**Rattus norvegicus Aven, Apoptosis and caspase activation inhibitor**

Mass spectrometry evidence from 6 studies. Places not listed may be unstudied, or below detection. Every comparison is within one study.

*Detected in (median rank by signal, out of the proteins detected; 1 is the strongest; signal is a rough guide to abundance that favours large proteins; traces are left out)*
- cardiomyocytes; #2900 of 4800 (2 studies, 2500 to 3300)
- heart primordium; #4600 of 7200 (1 study)
- heart; #4500 of 6700 (1 study)
- primitive heart tube; #4700 of 7100 (1 study)
- neurointermediate lobe of pituitary; #5400 of 7800 (1 study)

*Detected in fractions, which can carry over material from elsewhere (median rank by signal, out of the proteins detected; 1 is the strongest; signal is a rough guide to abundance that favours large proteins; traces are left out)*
- liver, microsomes; #840 of 5400 (1 study)